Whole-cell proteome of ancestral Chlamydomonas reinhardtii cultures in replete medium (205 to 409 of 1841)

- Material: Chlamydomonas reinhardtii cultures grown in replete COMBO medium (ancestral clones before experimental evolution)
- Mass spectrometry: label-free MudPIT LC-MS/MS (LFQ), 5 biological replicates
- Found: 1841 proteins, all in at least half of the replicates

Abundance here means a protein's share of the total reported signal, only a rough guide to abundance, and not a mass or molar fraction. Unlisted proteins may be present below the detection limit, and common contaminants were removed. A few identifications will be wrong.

Pherophorin domain-containing protein (CHLRE_14g620600v5): 0.068%; F-ATPase gamma subunit (CHLRE_15g635850v5): 0.068%; Uncharacterized protein (CHLRE_07g338050v5): 0.068%; Ribulose-phosphate 3-epimerase (CHLRE_12g511900v5): 0.068%; Uncharacterized protein (CHLRE_08g359750v5): 0.068%; Alanine--tRNA ligase (CHLRE_02g143200v5): 0.068%; Peptidase M3A/M3B catalytic domain-containing protein (CHLRE_01g023350v5): 0.066%; Sm domain-containing protein (CHLRE_03g151750v5): 0.065%; 60S acidic ribosomal protein P0 (CHLRE_12g520500v5): 0.065%; Cytochrome b6-f complex subunit 4 (petD): 0.064%; Glucose-6-phosphate isomerase (CHLRE_03g175400v5): 0.064%; ADP-ribosylglycohydrolase (CHLRE_11g477950v5): 0.064%.
Cre07.g341600.t2.1: 0.063%; Cyanobacterial aminoacyl-tRNA synthetase CAAD domain-containing protein (CHLRE_10g433950v5): 0.063%; Uncharacterized protein (CHLRE_17g713200v5): 0.063%; fructose-bisphosphatase (CHLRE_12g510650v5): 0.063%; Cre01.g029300.t1.2: 0.063%; Fatty acid photodecarboxylase, chloroplastic (FAP): 0.063%; Uncharacterized protein (CHLRE_12g509750v5): 0.062%; Uncharacterized protein (CHLRE_09g393200v5): 0.062%; Cytochrome c peroxidase, mitochondrial (CHLRE_09g401886v5): 0.062%; Small ribosomal subunit protein uS10 domain-containing protein (CHLRE_16g660150v5): 0.062%; Small ribosomal subunit protein uS11 (RPS14): 0.062%; Uncharacterized protein (CHLRE_18g750047v5): 0.062%.
Protochlorophyllide reductase, chloroplastic (PORA): 0.062%; 4-hydroxy-3-methylbut-2-en-1-yl diphosphate synthase (ferredoxin), chloroplastic (CHLRE_12g490350v5): 0.061%; Light-harvesting complex stress-related protein 1, chloroplastic (LHCSR1): 0.061%; Large ribosomal subunit protein uL4c (CHLRE_11g479500v5): 0.06%; Uncharacterized protein (CHLRE_10g417700v5): 0.06%; Uncharacterized protein (CHLRE_09g416350v5): 0.059%; 40S ribosomal protein S25 (CHLRE_08g382500v5): 0.059%; Cre02.g087700.t1.2: 0.059%; Uncharacterized protein (CHLRE_13g562850v5): 0.059%; mitochondrial processing peptidase (CHLRE_12g523850v5): 0.058%; Small ribosomal subunit protein eS1 (CHLREDRAFT_168484): 0.058%; Uncharacterized protein (CHLRE_12g494750v5): 0.058%.
Aspartate aminotransferase (CHLRE_09g387726v5): 0.058%; Uncharacterized protein (CHLRE_13g602450v5): 0.057%; Cre07.g336950.t1.1: 0.057%; UDP-glucuronate decarboxylase (CHLRE_03g169400v5): 0.056%; Acetohydroxy-acid reductoisomerase (CHLRE_10g434750v5): 0.056%; SRCR domain-containing protein (CHLRE_04g231222v5): 0.056%; Uncharacterized protein (CHLRE_13g568900v5): 0.056%; Geranylgeranyl diphosphate reductase, chloroplastic (CHLRE_01g050950v5): 0.056%; Ribosomal protein L21 (CHLRE_06g278135v5): 0.055%; Glutathione peroxidase (CHLRE_02g078300v5): 0.055%; Thiamine thiazole synthase, chloroplastic (THI1): 0.055%; Large ribosomal subunit protein uL3c (CHLRE_48g761197v5): 0.055%.
Adenylosuccinate synthetase, chloroplastic (PURA): 0.054%; Aminotransferase class I/classII large domain-containing protein (CHLRE_17g734200v5): 0.054%; Thylakoid membrane protein (CHLRE_16g665250v5): 0.054%; Uncharacterized protein (CHLRE_04g211800v5): 0.053%; Flagellar associated protein (CHLRE_02g077800v5): 0.053%; Large ribosomal subunit protein bL9c (CHLRE_12g556050v5): 0.053%; Low molecular mass early light-induced protein (CHLRE_03g199535v5): 0.053%; Large ribosomal subunit protein uL5c (rpl5): 0.052%; RAP domain-containing protein (CHLRE_15g638954v5): 0.051%; adenylate kinase (CHLRE_12g494850v5): 0.051%; Uncharacterized protein (CHLRE_10g459250v5): 0.051%; 40S ribosomal protein S4 (CHLRE_06g308250v5): 0.051%.
FAD/NAD(P)-binding domain-containing protein (CHLRE_16g671000v5): 0.051%; Calreticulin (Q9STD3): 0.051%; Flagellar associated protein (CHLRE_12g544450v5): 0.05%; Uncharacterized protein (CHLRE_12g517150v5): 0.05%; FAS1 domain-containing protein (CHLRE_06g278170v5): 0.049%; rRNA 2'-O-methyltransferase fibrillarin (CHLRE_02g077300v5): 0.049%; Uncharacterized protein (CHLRE_05g233050v5): 0.049%; Cre10.g435800.t1.2: 0.049%; Chlorophyll a-b binding protein, chloroplastic (CHLRE_06g283950v5): 0.048%; 40S ribosomal protein S3 (CHLRE_02g102250v5): 0.048%; Photosystem II stability/assembly factor (CHLRE_06g273700v5): 0.048%; Uncharacterized protein (CHLRE_14g617900v5): 0.048%.
Uncharacterized protein (CHLRE_02g143050v5): 0.048%; Large ribosomal subunit protein uL23c (rpl23): 0.048%; Uncharacterized protein (CHLRE_03g166050v5): 0.048%; NAD(P) transhydrogenase, mitochondrial (CHLRE_01g054500v5): 0.048%; Probable N-acetyl-gamma-glutamyl-phosphate reductase, chloroplastic (CHLRE_03g146187v5): 0.047%; Uncharacterized protein (CHLRE_16g677000v5): 0.047%; Ribosomal protein (CHLRE_02g101350v5): 0.047%; 20 kDa chaperonin, chloroplastic (CHLRE_08g358562v5): 0.046%; PDZ domain-containing protein (CHLRE_12g498500v5): 0.046%; Cre01.g032300.t1.2: 0.046%; NADH dehydrogenase [ubiquinone] 1 beta subcomplex subunit 9 (CHLRE_11g467668v5): 0.046%; Cre06.g268600.t1.2: 0.046%.
phosphoglucomutase (alpha-D-glucose-1,6-bisphosphate-dependent) (CHLRE_06g278210v5): 0.046%; Cre06.g272900.t1.2: 0.046%; V-type proton ATPase subunit a (CHLRE_09g402500v5): 0.045%; Uncharacterized protein (CHLRE_06g269950v5): 0.045%; ribose-5-phosphate isomerase (CHLRE_03g187450v5): 0.044%; Cre06.g257500.t1.2: 0.044%; Uncharacterized protein (CHLRE_06g264350v5): 0.044%; Aspartate aminotransferase (CHLRE_02g097900v5): 0.044%; 60S ribosomal protein L7 (CHLRE_12g537800v5): 0.044%; Uncharacterized protein (CHLRE_06g285401v5): 0.043%; C2H2-type domain-containing protein (CHLRE_03g152150v5): 0.043%; Uncharacterized protein (CHLRE_07g340350v5): 0.043%.
60S ribosomal protein L7a (CHLRE_12g529651v5): 0.042%; Uncharacterized protein (CHLRE_05g234637v5): 0.042%; Aldehyde dehydrogenase domain-containing protein (CHLRE_12g500150v5): 0.042%; Cre06.g309100.t1.2: 0.042%; dihydroxy-acid dehydratase (CHLRE_03g206600v5): 0.042%; Glutamate-1-semialdehyde 2,1-aminomutase, chloroplastic (GSA): 0.041%; 3-isopropylmalate dehydrogenase (CHLRE_07g325400v5): 0.041%; Phosphoserine aminotransferase (CHLRE_07g331550v5): 0.041%; GTP-binding nuclear protein (CHLRE_03g191050v5): 0.04%; Uncharacterized protein (CHLRE_02g093650v5): 0.04%; Uncharacterized protein (CHLRE_16g695050v5): 0.04%; Uncharacterized protein (CHLRE_06g278750v5): 0.04%.
Photosystem II reaction center Psb28 protein (CHLRE_10g440450v5): 0.04%; Small ribosomal subunit protein uS8c (rps8): 0.04%; Cre15.g638500.t1.2: 0.039%; Uncharacterized protein (CHLRE_12g513950v5): 0.039%; Thioredoxin H-type (TRXH): 0.039%; methylenetetrahydrofolate reductase (NADH) (CHLRE_10g433600v5): 0.039%; asparagine--tRNA ligase (CHLRE_03g193800v5): 0.039%; Uncharacterized protein (CHLRE_06g255100v5): 0.039%; ubiquitinyl hydrolase 1 (CHLRE_12g523600v5): 0.039%; Pherophorin-C3 protein (CHLRE_06g278162v5): 0.039%; Ribosomal protein eL8/eL30/eS12/Gadd45 domain-containing protein (CHLRE_10g420750v5): 0.038%; Uncharacterized protein (CHLRE_02g142800v5): 0.038%.
Thylakoid lumenal 17.4 kDa protein, chloroplastic (CHLRE_09g404000v5): 0.037%; GTP-binding protein YPTC1 (YPTC1): 0.037%; NAC-A/B domain-containing protein (CHLRE_15g635600v5): 0.037%; Reticulon-like protein (CHLRE_16g689087v5): 0.036%; RRM domain-containing protein (CHLRE_17g741850v5): 0.036%; 40S ribosomal protein S8 (CHLRE_06g272800v5): 0.036%; Small ribosomal subunit protein RACK1 (GBLP): 0.036%; Uncharacterized protein (CHLRE_01g027000v5): 0.036%; Uncharacterized protein (CHLRE_06g272850v5): 0.035%; Fructose-bisphosphate aldolase (CHLRE_01g006950v5): 0.035%; Uncharacterized protein (CHLRE_01g001100v5): 0.035%; Uncharacterized protein (CHLRE_12g498250v5): 0.035%.
NAD(P)H dehydrogenase (quinone) (CHLRE_10g456050v5): 0.035%; Uncharacterized protein (CHLRE_12g484700v5): 0.035%; 30S ribosomal protein 3, chloroplastic (CHLRE_02g083950v5): 0.034%; Uncharacterized protein (CHLRE_01g040000v5): 0.034%; Uncharacterized protein (CHLRE_08g361850v5): 0.034%; Uncharacterized protein (CHLRE_03g164000v5): 0.034%; threonine synthase (CHLRE_10g451900v5): 0.033%; PsbP C-terminal domain-containing protein (CHLRE_03g198950v5): 0.033%; Uncharacterized protein (CHLRE_13g573250v5): 0.033%; CoA carboxyltransferase N-terminal domain-containing protein (CHLRE_12g484000v5): 0.033%; Large ribosomal subunit protein uL14c (rpl14): 0.032%; VWFA domain-containing protein (CHLRE_13g589450v5): 0.032%.
Small ribosomal subunit protein bS18c (rps18): 0.032%; Uncharacterized protein (CHLRE_01g032700v5): 0.032%; adenylate kinase (CHLRE_01g029750v5): 0.032%; Histidine kinase/HSP90-like ATPase domain-containing protein (CHLRE_09g386750v5): 0.032%; ArsA/GET3 Anion-transporting ATPase-like domain-containing protein (CHLRE_05g245158v5): 0.032%; Cytochrome c (CYC1): 0.032%; Malate dehydrogenase (CHLRE_02g145800v5): 0.031%; Small ribosomal subunit protein uS15 N-terminal domain-containing protein (CHLRE_07g331900v5): 0.031%; Nascent polypeptide-associated complex subunit beta (CHLRE_03g213537v5): 0.031%; NAD(P)-binding domain-containing protein (CHLRE_11g467755v5): 0.031%; Photosystem II protein PSBR, chloroplastic (PSBR): 0.031%; Uncharacterized protein (CHLRE_12g528750v5): 0.03%.
Inosine-5'-monophosphate dehydrogenase (CHLRE_14g614300v5): 0.03%; Small ribosomal subunit protein uS4c (rps4): 0.03%; Plastid lipid-associated protein/fibrillin conserved domain-containing protein (CHLRE_03g197650v5): 0.03%; Glutamine synthetase (CHLRE_02g113200v5): 0.03%; Cytochrome b6 (petB): 0.03%; phosphoribosylaminoimidazole carboxylase (CHLRE_12g503300v5): 0.03%; phosphoribosylformylglycinamidine synthase (CHLRE_08g364800v5): 0.03%; Small ribosomal subunit protein uS2c (rps2-1): 0.03%; Glycine--tRNA ligase (CHLRE_05g233800v5): 0.03%; Phosphatase PP2A regulatory subunit A/Splicing factor 3B subunit 1-like HEAT repeat domain-containing protein (CHLRE_11g477300v5): 0.029%; pyridoxal 5'-phosphate synthase (glutamine hydrolyzing) (CHLRE_15g643550v5): 0.029%; Uncharacterized protein (CHLRE_06g284600v5): 0.029%.
Small ribosomal subunit protein uS17c (CHLRE_02g118950v5): 0.029%; Citrate synthase (CHLRE_12g514750v5): 0.029%; sulfate adenylyltransferase (CHLRE_03g203850v5): 0.029%; Uncharacterized protein (CHLRE_06g289550v5): 0.029%; Arginine biosynthesis bifunctional protein ArgJ, chloroplastic (CHLRE_16g694850v5): 0.029%; DUF1499 domain-containing protein (CHLRE_11g468750v5): 0.029%; Cytochrome b-c1 complex subunit 7 (CHLRE_06g262700v5): 0.029%; Sigma 54 modulation/S30EA ribosomal protein C-terminal domain-containing protein (CHLRE_05g237450v5): 0.028%; NAD(P)-binding domain-containing protein (CHLRE_06g274650v5): 0.028%; Uncharacterized protein (CHLRE_08g360900v5): 0.028%; Phototropin (PHOT): 0.028%; Soluble inorganic pyrophosphatase 1, chloroplastic (ppa1): 0.028%.
Uncharacterized protein (CHLRE_10g420700v5): 0.028%; Prohibitin (CHLRE_12g519350v5): 0.027%; peptidylprolyl isomerase (CHLRE_12g530300v5): 0.027%; Uncharacterized protein (CHLRE_10g439900v5): 0.027%; Adenosine kinase (CHLRE_03g204601v5): 0.027%; phosphoribosylamine--glycine ligase (CHLRE_18g749497v5): 0.027%; 60S ribosomal protein L13a (CHLRE_12g532550v5): 0.027%; phosphoglycerate mutase (2,3-diphosphoglycerate-independent) (CHLRE_06g272050v5): 0.026%; cysteine desulfurase (CHLRE_02g146250v5): 0.026%; Large ribosomal subunit protein bL17c (CHLRE_02g108850v5): 0.026%; RNA helicase (CHLRE_17g719000v5): 0.026%; Peptidyl-prolyl cis-trans isomerase (CHLRE_12g495951v5): 0.026%.
40S ribosomal protein S28 (CHLRE_12g510450v5): 0.026%; Large ribosomal subunit protein bL28c (CHLRE_06g265800v5): 0.026%; Serine hydroxymethyltransferase (CHLRE_06g293950v5): 0.026%; Ferredoxin--nitrite reductase, chloroplastic (CHLRE_09g410750v5): 0.026%; Uncharacterized protein (CHLRE_17g712300v5): 0.026%; Uncharacterized protein (CHLRE_13g581600v5): 0.026%; Thioredoxin domain-containing protein (CHLRE_17g715500v5): 0.026%; Ribosomal protein L19 (CHLRE_02g075700v5): 0.026%; Cre09.g415850.t1.2: 0.026%; GrpE protein homolog (CHLRE_08g370450v5): 0.025%; HVA22-like protein (CHLRE_17g696850v5): 0.025%; Uncharacterized protein (CHLRE_03g146167v5): 0.025%.
Uncharacterized protein (CHLRE_03g189500v5): 0.025%.